Homo sapiens SHISA3 – Protein shisa-3 homolog

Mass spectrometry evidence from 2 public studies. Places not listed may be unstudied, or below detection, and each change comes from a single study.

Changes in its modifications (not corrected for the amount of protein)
* S154 phosphorylation (A0PJX4): 10% serum (10 min) vs untreated, in human cardiac myocytes (HCM) in culture: 2.4× lower (n=4)
* S154 phosphorylation (A0PJX4): 4 days vs 0 min of differentiation, in human pluripotent stem cells differentiating into cerebral organoids: 1.7× lower (n=4)
* S154 phosphorylation (A0PJX4): 8 days vs 0 min of differentiation, in human pluripotent stem cells differentiating into cerebral organoids: 1.6× lower (n=4)